# Effect of the ROCK inhibitor Y-39983 on the proteome of human ARPE-19 retinal pigment epithelial cells

Rho-associated protein kinases (ROCK1 and ROCK2) act downstream of RhoA to drive actomyosin contraction, stress fibre formation and focal adhesion maturation. Y-39983 is a potent, selective ROCK inhibitor derived from Y-27632. Human ARPE-19 retinal pigment epithelial cells were exposed to 1 µM Y-39983 or vehicle for 48 hours, and whole-cell lysates were compared.

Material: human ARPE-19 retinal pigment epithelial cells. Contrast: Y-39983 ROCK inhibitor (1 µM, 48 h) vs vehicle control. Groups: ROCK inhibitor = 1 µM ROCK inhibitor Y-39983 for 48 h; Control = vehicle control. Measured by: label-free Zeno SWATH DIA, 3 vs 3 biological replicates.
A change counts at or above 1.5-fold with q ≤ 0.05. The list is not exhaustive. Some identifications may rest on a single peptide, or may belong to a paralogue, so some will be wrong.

Of 4836 proteins compared, 14 were higher and 26 lower in “ROCK inhibitor” than in “Control”.

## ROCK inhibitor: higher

| gene name | protein id | fold | replicates agreeing |
| --- | --- | --- | --- |
| RDH10 | Q8IZV5 | 1.9x | 3/3 |
| IVNS1ABP | Q9Y6Y0 | 1.9x | 3/3 |
| DAB2 | P98082 | 1.8x | 3/3 |
| LIMCH1 | Q9UPQ0 | 1.7x | 3/3 |
| ALDH1A2 | O94788 | 1.7x | 3/3 |
| GPRC5A | Q8NFJ5 | 1.7x | 3/3 |
| ANLN | Q9NQW6 | 1.7x | 3/3 |
| CUTA | O60888 | 1.7x | 3/3 |
| MAL2 | Q969L2 | 1.6x | 3/3 |
| MFF | Q9GZY8 | 1.6x | 3/3 |
| NDRG1 | Q92597 | 1.6x | 3/3 |
| ITGB4 | P16144 | 1.6x | 3/3 |
| DUSP23 | Q9BVJ7 | 1.6x | 3/3 |
| BCL2L13 | Q9BXK5 | 1.5x | 3/3 |

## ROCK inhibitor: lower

| symbol | accession | fold | replicates agreeing |
| --- | --- | --- | --- |
| TGFB1I1 | O43294 | 3.1x | 3/3 |
| FN1 | P02751 | 3.1x | 3/3 |
| FHL2 | Q14192 | 2.8x | 3/3 |
| FHL3 | Q13643 | 2.3x | 3/3 |
| TGFBI | Q15582 | 2.2x | 3/3 |
| TAGLN | Q01995 | 2.2x | 3/3 |
| DAPK3 | O43293 | 2.2x | 3/3 |
| MAP2K7 | O14733 | 2.1x | 3/3 |
| TPM1 | P09493 | 2.1x | 3/3 |
| LAMB1 | P07942 | 2x | 3/3 |
| MYADM | Q96S97 | 2x | 3/3 |
| PDLIM4 | P50479 | 2x | 3/3 |
| GLIPR2 | Q9H4G4 | 1.9x | 3/3 |
| DNAJB4 | Q9UDY4 | 1.9x | 3/3 |
| SERPINE1 | P05121 | 1.9x | 3/3 |
| MIA2 | Q96PC5 | 1.8x | 3/3 |
| CSRP1 | P21291 | 1.8x | 3/3 |
| PDLIM7 | Q9NR12 | 1.7x | 3/3 |
| MYL9 | P24844 | 1.7x | 3/3 |
| PALLD | Q8WX93 | 1.7x | 3/3 |
| TPM4 | P67936 | 1.6x | 3/3 |
| ZYX | Q15942 | 1.6x | 3/3 |
| LAMC1 | P11047 | 1.6x | 3/3 |
| GBP1 | P32455 | 1.6x | 3/3 |
| EPPK1 | P58107 | 1.6x | 3/3 |
| STX12 | Q86Y82 | 1.5x | 3/3 |

Many proteins that fall belong to stress fibres and focal adhesions (TAGLN, TPM1, TPM4, MYL9, PALLD, ZYX, PDLIM7, CSRP1) or are classic TGF-beta and myofibroblast targets (FN1, TGFBI, SERPINE1, TGFB1I1). This fits loss of Rho–ROCK signalling, which normally drives actin polymerization and the MRTF–SRF transcriptional programme. Among the rises are the retinoid-metabolizing enzymes RDH10 and ALDH1A2.